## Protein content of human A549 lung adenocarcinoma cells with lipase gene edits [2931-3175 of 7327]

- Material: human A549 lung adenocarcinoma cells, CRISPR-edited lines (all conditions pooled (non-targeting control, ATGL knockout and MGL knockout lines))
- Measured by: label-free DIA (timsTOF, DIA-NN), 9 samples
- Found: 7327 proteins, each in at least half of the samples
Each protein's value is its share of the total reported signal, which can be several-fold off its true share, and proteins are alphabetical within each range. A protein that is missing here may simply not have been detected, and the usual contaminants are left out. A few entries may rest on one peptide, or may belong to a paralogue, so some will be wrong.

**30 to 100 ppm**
AAMDC (Mth938 domain-containing protein) [Q9H7C9]; AGO2 (Protein argonaute-2) [Q9UKV8]; AIFM2 (Ferroptosis suppressor protein 1) [Q9BRQ8]; AK4 (Adenylate kinase 4, mitochondrial) [P27144]; ALDH6A1 (Methylmalonate-semialdehyde/malonate-semialdehyde dehydrogenase [acylating], mitochondrial) [Q02252]; ALG9 (Alpha-1,2-mannosyltransferase ALG9) [Q9H6U8]; ALKBH5 (RNA demethylase ALKBH5) [Q6P6C2]; AP1M1 (AP-1 complex subunit mu-1) [Q9BXS5]; APOL2 (Apolipoprotein L2) [Q9BQE5]; APPL1 (DCC-interacting protein 13-alpha) [Q9UKG1]; ASCC2 (Activating signal cointegrator 1 complex subunit 2) [Q9H1I8]; ATE1 (Arginyl-tRNA--protein transferase 1) [O95260].
ATF7IP (Activating transcription factor 7-interacting protein 1) [Q6VMQ6]; ATP6AP2 (Renin receptor) [O75787]; ATP9A (Probable phospholipid-transporting ATPase IIA) [O75110]; B3GAT3 (Galactosylgalactosylxylosylprotein 3-beta-glucuronosyltransferase 3) [O94766]; BACC1 (BPTF-associated chromatin complex component 1) [Q8IXM2]; BCKDHA (2-oxoisovalerate dehydrogenase subunit alpha, mitochondrial) [P12694]; BORCS7 (BLOC-1-related complex subunit 7) [Q96B45]; BRIX1 (Ribosome biogenesis protein BRX1 homolog) [Q8TDN6]; C1orf122 (Uncharacterized protein C1orf122) [Q6ZSJ8]; CASP8 (Caspase-8) [Q14790]; CCDC9 (Coiled-coil domain-containing protein 9) [Q9Y3X0]; CCNK (Cyclin-K) [O75909].
CDC16 (Cell division cycle protein 16 homolog) [Q13042]; CDC34 (Ubiquitin-conjugating enzyme E2 R1) [P49427]; CDK6 (Cyclin-dependent kinase 6) [Q00534]; CDK9 (Cyclin-dependent kinase 9) [P50750]; CENPC (Centromere protein C) [Q03188]; CFDP1 (Craniofacial development protein 1) [Q9UEE9]; CGGBP1 (CGG triplet repeat-binding protein 1) [Q9UFW8]; CHD8 (Chromodomain-helicase-DNA-binding protein 8) [Q9HCK8]; CIAO2A (Cytosolic iron-sulfur assembly component 2A) [Q9H5X1]; CIRBP (Cold-inducible RNA-binding protein) [Q14011]; CLMN (Calmin) [Q96JQ2]; CNOT9 (CCR4-NOT transcription complex subunit 9) [Q92600].
COG5 (Conserved oligomeric Golgi complex subunit 5) [Q9UP83]; COPS7A (COP9 signalosome complex subunit 7a) [Q9UBW8]; COX15 (Heme A synthase COX15) [Q7KZN9]; CTR9 (RNA polymerase-associated protein CTR9 homolog) [Q6PD62]; CTSC (Dipeptidyl peptidase 1) [P53634]; CUEDC2 (CUE domain-containing protein 2) [Q9H467]; CUL4A (Cullin-4A) [Q13619]; CWF19L1 (CWF19-like protein 1) [Q69YN2]; CXADR (Coxsackievirus and adenovirus receptor) [P78310]; DDRGK1 (DDRGK domain-containing protein 1) [Q96HY6]; DENND10 (DENN domain-containing protein 10) [Q8TCE6]; DERA (Deoxyribose-phosphate aldolase) [Q9Y315].
DHRS4 (Dehydrogenase/reductase SDR family member 4) [Q9BTZ2]; DHX8 (ATP-dependent RNA helicase DHX8) [Q14562]; DLG1 (Disks large homolog 1) [Q12959]; DLGAP5 (Disks large-associated protein 5) [Q15398]; DNAJB6 (DnaJ homolog subfamily B member 6) [O75190]; DNAJC11 (DnaJ homolog subfamily C member 11) [Q9NVH1]; DNMBP (Dynamin-binding protein) [Q6XZF7]; DOCK10 (Dedicator of cytokinesis protein 10) [Q96BY6]; DPP7 (Dipeptidyl peptidase 2) [Q9UHL4]; ECT2 (Protein ECT2) [Q9H8V3]; EML1 (Echinoderm microtubule-associated protein-like 1) [O00423]; ERAP1 (Endoplasmic reticulum aminopeptidase 1) [Q9NZ08].
ERLEC1 (Endoplasmic reticulum lectin 1) [Q96DZ1]; FAM169A (Soluble lamin-associated protein of 75 kDa) [Q9Y6X4]; FAM98A (Protein FAM98A) [Q8NCA5]; FANCI (Fanconi anemia group I protein) [Q9NVI1]; FAR1 (Fatty acyl-CoA reductase 1) [Q8WVX9]; FBXO17 (F-box only protein 17) [Q96EF6]; FKBP15 (FK506-binding protein 15) [Q5T1M5]; FNDC3B (Fibronectin type III domain-containing protein 3B) [Q53EP0]; GAMT (Guanidinoacetate N-methyltransferase) [Q14353]; GCA (Grancalcin) [P28676]; GGCX (Vitamin K-dependent gamma-carboxylase) [P38435]; GNL2 (Nucleolar GTP-binding protein 2) [Q13823].
GOLGA2 (Golgin subfamily A member 2) [Q08379]; GOLGA7 (Golgin subfamily A member 7) [Q7Z5G4]; GOPC (Golgi-associated PDZ and coiled-coil motif-containing protein) [Q9HD26]; GPD1L (Glycerol-3-phosphate dehydrogenase 1-like protein) [Q8N335]; GRIPAP1 (GRIP1-associated protein 1) [Q4V328]; GTF3C4 (General transcription factor 3C polypeptide 4) [Q9UKN8]; HACL1 (2-hydroxyacyl-CoA lyase 1) [Q9UJ83]; HAGH (Hydroxyacylglutathione hydrolase, mitochondrial) [Q16775]; HARS2 (Histidine--tRNA ligase, mitochondrial) [P49590]; HLTF (Helicase-like transcription factor) [Q14527]; HMGA2 (High mobility group protein HMGI-C) [P52926]; HS1BP3 (HCLS1-binding protein 3) [Q53T59].
HTRA1 (Serine protease HTRA1) [Q92743]; IFIT5 (Interferon-induced protein with tetratricopeptide repeats 5) [Q13325]; IGF2BP2 (Insulin-like growth factor 2 mRNA-binding protein 2) [Q9Y6M1]; IKBKG (NF-kappa-B essential modulator) [Q9Y6K9]; INCENP (Inner centromere protein) [Q9NQS7]; INPPL1 (Phosphatidylinositol 3,4,5-trisphosphate 5-phosphatase 2) [O15357]; ITGA5 (Integrin alpha-5) [P08648]; ITSN2 (Intersectin-2) [Q9NZM3]; IVD (Isovaleryl-CoA dehydrogenase, mitochondrial) [P26440]; IVNS1ABP (Influenza virus NS1A-binding protein) [Q9Y6Y0]; KDM3B (Lysine-specific demethylase 3B) [Q7LBC6]; KGD4 (Alpha-ketoglutarate dehydrogenase component 4) [P82909].
KIFBP (KIF-binding protein) [Q96EK5]; L3HYPDH (Trans-3-hydroxy-L-proline dehydratase) [Q96EM0]; LDAH (Lipid droplet-associated hydrolase) [Q9H6V9]; LRSAM1 (E3 ubiquitin-protein ligase LRSAM1) [Q6UWE0]; LSR (Lipolysis-stimulated lipoprotein receptor) [Q86X29]; LYSMD2 (LysM and putative peptidoglycan-binding domain-containing protein 2) [Q8IV50]; MAN2C1 (Alpha-mannosidase 2C1) [Q9NTJ4]; MEA1 (Male-enhanced antigen 1) [Q16626]; MED18 (Mediator of RNA polymerase II transcription subunit 18) [Q9BUE0]; MEF2D (Myocyte-specific enhancer factor 2D) [Q14814]; MFSD10 (Major facilitator superfamily domain-containing protein 10) [Q14728]; MIPEP (Mitochondrial intermediate peptidase) [Q99797].
MLPH (Melanophilin) [Q9BV36]; MORF4L1 (Mortality factor 4-like protein 1) [Q9UBU8]; MOV10 (Helicase MOV-10) [Q9HCE1]; MPG (DNA-3-methyladenine glycosylase) [P29372]; MRPL34 (Large ribosomal subunit protein bL34m) [Q9BQ48]; MRPL4 (Large ribosomal subunit protein uL4m) [Q9BYD3]; MRPL41 (Large ribosomal subunit protein mL41) [Q8IXM3]; MRPL49 (Large ribosomal subunit protein mL49) [Q13405]; MT2A (Metallothionein-2) [P02795]; MTIF2 (Translation initiation factor IF-2, mitochondrial) [P46199]; MTOR (Serine/threonine-protein kinase mTOR) [P42345]; MTPAP (Poly(A) RNA polymerase, mitochondrial) [Q9NVV4].
MTUS1 (Microtubule-associated tumor suppressor 1) [Q9ULD2]; NDUFA11 (NADH dehydrogenase [ubiquinone] 1 alpha subcomplex subunit 11) [Q86Y39]; NELFB (Negative elongation factor B) [Q8WX92]; NFKB2 (Nuclear factor NF-kappa-B p100 subunit) [Q00653]; NGDN (Neuroguidin) [Q8NEJ9]; NHERF2 (Na(+)/H(+) exchange regulatory cofactor NHE-RF2) [Q15599]; NRP2 (Neuropilin-2) [O60462]; NUDT1 (Oxidized purine nucleoside triphosphate hydrolase) [P36639]; NUDT3 (Diphosphoinositol polyphosphate phosphohydrolase 1) [O95989]; NUP43 (Nucleoporin Nup43) [Q8NFH3]; P3H1 (Prolyl 3-hydroxylase 1) [Q32P28]; PAK1IP1 (p21-activated protein kinase-interacting protein 1) [Q9NWT1].
PAWR (PRKC apoptosis WT1 regulator protein) [Q96IZ0]; PCIF1 (mRNA (2'-O-methyladenosine-N(6)-)-methyltransferase) [Q9H4Z3]; PCK2 (Phosphoenolpyruvate carboxykinase [GTP], mitochondrial) [Q16822]; PDCD6 (Programmed cell death protein 6) [O75340]; PDLIM2 (PDZ and LIM domain protein 2) [Q96JY6]; PGGT1B (Geranylgeranyl transferase type-1 subunit beta) [P53609]; PGM2L1 (Glucose 1,6-bisphosphate synthase) [Q6PCE3]; PHYH (Phytanoyl-CoA dioxygenase, peroxisomal) [O14832]; PITHD1 (PITH domain-containing protein 1) [Q9GZP4]; PKN2 (Serine/threonine-protein kinase N2) [Q16513]; PLEKHO2 (Pleckstrin homology domain-containing family O member 2) [Q8TD55]; PLK1 (Serine/threonine-protein kinase PLK1) [P53350].
POLA1 (DNA polymerase alpha catalytic subunit) [P09884]; POLD2 (DNA polymerase delta subunit 2) [P49005]; POLR2I (DNA-directed RNA polymerase II subunit RPB9) [P36954]; POLR3F (DNA-directed RNA polymerase III subunit RPC6) [Q9H1D9]; POLRMT (DNA-directed RNA polymerase, mitochondrial) [O00411]; PPIL3 (Peptidyl-prolyl cis-trans isomerase-like 3) [Q9H2H8]; PPIL4 (Peptidyl-prolyl cis-trans isomerase-like 4) [Q8WUA2]; PPP1R8 (Nuclear inhibitor of protein phosphatase 1) [Q12972]; PPP4R3A (Serine/threonine-protein phosphatase 4 regulatory subunit 3A) [Q6IN85]; PQBP1 (Polyglutamine-binding protein 1) [O60828]; PRKCI (Protein kinase C iota type) [P41743]; PRNP (Major prion protein) [P04156].
PRP4K (Serine/threonine-protein kinase PRP4 homolog) [Q13523]; PUDP (Pseudouridine-5'-phosphatase) [Q08623]; PXN (Paxillin) [P49023]; PYCR1 (Pyrroline-5-carboxylate reductase 1, mitochondrial) [P32322]; PYCR2 (Pyrroline-5-carboxylate reductase 2) [Q96C36]; QSOX2 (Sulfhydryl oxidase 2) [Q6ZRP7]; RBM12B (RNA-binding protein 12B) [Q8IXT5]; RBM27 (RNA-binding protein 27) [Q9P2N5]; RCOR1 (REST corepressor 1) [Q9UKL0]; RDH13 (Retinol dehydrogenase 13) [Q8NBN7]; RFC1 (Replication factor C subunit 1) [P35251]; RGS10 (Regulator of G-protein signaling 10) [O43665].
RHOT1 (Mitochondrial Rho GTPase 1) [Q8IXI2]; RNASEH2C (Ribonuclease H2 subunit C) [Q8TDP1]; RPP38 (Ribonuclease P protein subunit p38) [P78345]; RRP15 (RRP15-like protein) [Q9Y3B9]; RWDD4 (RWD domain-containing protein 4) [Q6NW29]; SAAL1 (Protein SAAL1) [Q96ER3]; SCYL1 (N-terminal kinase-like protein) [Q96KG9]; SELENBP1 (Methanethiol oxidase) [Q13228]; SGPL1 (Sphingosine-1-phosphate lyase 1) [O95470]; SGSH (N-sulphoglucosamine sulphohydrolase) [P51688]; SIRT1 (NAD-dependent protein deacetylase sirtuin-1) [Q96EB6]; SLC22A3 (Solute carrier family 22 member 3) [O75751].
SLC6A6 (Sodium- and chloride-dependent taurine transporter) [P31641]; SLX9 (Ribosome biogenesis protein SLX9 homolog) [Q9NSI2]; SMARCD2 (SWI/SNF-related matrix-associated actin-dependent regulator of chromatin subfamily D member 2) [Q92925]; SNAPIN (SNARE-associated protein Snapin) [O95295]; SNTB2 (Beta-2-syntrophin) [Q13425]; SNUPN (Snurportin-1) [O95149]; SNX17 (Sorting nexin-17) [Q15036]; SOD2 (Superoxide dismutase [Mn], mitochondrial) [P04179]; SPC24 (Kinetochore protein Spc24) [Q8NBT2]; SPCS1 (Signal peptidase complex subunit 1) [Q9Y6A9]; SPECC1 (Cytospin-B) [Q5M775]; SPINT2 (Kunitz-type protease inhibitor 2) [O43291].
SPOUT1 (28S rRNA (uridine-N(3))-methyltransferase) [Q5T280]; SRFBP1 (Serum response factor-binding protein 1) [Q8NEF9]; SRPK2 (SRSF protein kinase 2) [P78362]; SRSF11 (Serine/arginine-rich splicing factor 11) [Q05519]; STAM (Signal transducing adapter molecule 1) [Q92783]; STAU2 (Double-stranded RNA-binding protein Staufen homolog 2) [Q9NUL3]; STEEP1 (STING ER exit protein) [Q9H5V9]; STRN4 (Striatin-4) [Q9NRL3]; STX12 (Syntaxin-12) [Q86Y82]; STXBP2 (Syntaxin-binding protein 2) [Q15833]; SUGP1 (SURP and G-patch domain-containing protein 1) [Q8IWZ8]; SUGP2 (SURP and G-patch domain-containing protein 2) [Q8IX01].
TAP2 (Antigen peptide transporter 2) [Q03519]; TARS2 (Threonine--tRNA ligase, mitochondrial) [Q9BW92]; TBC1D23 (TBC1 domain family member 23) [Q9NUY8]; TBK1 (Serine/threonine-protein kinase TBK1) [Q9UHD2]; TLN2 (Talin-2) [Q9Y4G6]; TMED2 (Transmembrane emp24 domain-containing protein 2) [Q15363]; TMEM115 (Transmembrane protein 115) [Q12893]; TMEM160 (Transmembrane protein 160) [Q9NX00]; TMEM245 (Transmembrane protein 245) [Q9H330]; TNC (Tenascin) [P24821]; TNPO2 (Transportin-2) [O14787]; TP53RK (EKC/KEOPS complex subunit TP53RK) [Q96S44].
TRABD (TraB domain-containing protein) [Q9H4I3]; TRIOBP (TRIO and F-actin-binding protein) [Q9H2D6]; TRIP6 (Thyroid receptor-interacting protein 6) [Q15654]; TRMT2A (tRNA (uracil-5-)-methyltransferase homolog A) [Q8IZ69]; TRUB1 (Pseudouridylate synthase TRUB1) [Q8WWH5]; TSC22D1 (TSC22 domain family protein 1) [Q15714]; UBE3A (Ubiquitin-protein ligase E3A) [Q05086]; UBE3C (Ubiquitin-protein ligase E3C) [Q15386]; UBE4B (Ubiquitin conjugation factor E4 B) [O95155]; URI1 (Unconventional prefoldin RPB5 interactor 1) [O94763]; UTRN (Utrophin) [P46939]; VAMP7 (Vesicle-associated membrane protein 7) [P51809].
VPS4A (Vacuolar protein sorting-associated protein 4A) [Q9UN37]; VPS51 (Vacuolar protein sorting-associated protein 51 homolog) [Q9UID3]; WASH3P/WASH2P (Putative WAS protein family homolog 3) [C4AMC7]; WASHC5 (WASH complex subunit 5) [Q12768]; WDR11 (WD repeat-containing protein 11) [Q9BZH6]; WDR4 (tRNA (guanine-N(7)-)-methyltransferase non-catalytic subunit WDR4) [P57081]; WDR44 (WD repeat-containing protein 44) [Q5JSH3]; WDR46 (WD repeat-containing protein 46) [O15213]; YIPF4 (Protein YIPF4) [Q9BSR8]; YTHDF2 (YTH domain-containing family protein 2) [Q9Y5A9]; ZC3H11A (Zinc finger CCCH domain-containing protein 11A) [O75152]; ZC3H18 (Zinc finger CCCH domain-containing protein 18) [Q86VM9].
ZFYVE16 (Zinc finger FYVE domain-containing protein 16) [Q7Z3T8]; ZNF512 (Zinc finger protein 512) [Q96ME7]; ZRANB2 (Zinc finger Ran-binding domain-containing protein 2) [O95218]; ZW10 (Centromere/kinetochore protein zw10 homolog) [O43264]; ZWINT (Outer kinetochore KNL1 complex subunit ZWINT) [O95229].